== ZP2 (Zona pellucida sperm-binding protein 2) in Bos taurus ==

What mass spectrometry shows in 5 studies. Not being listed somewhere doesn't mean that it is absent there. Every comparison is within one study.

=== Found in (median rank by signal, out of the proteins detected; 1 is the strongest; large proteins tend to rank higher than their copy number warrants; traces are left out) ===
- blastocyst [#6 of 2200 (2 studies, 6 to 7)]
- embryo [#6 of 1700 (1 study)]
- 4-6 cell embryo [#6 of 1600 (1 study)]
- 8-12 cell embryo [#6 of 1600 (1 study)]
- oocytes [#5 of 700 (2 studies, 3 to 7)]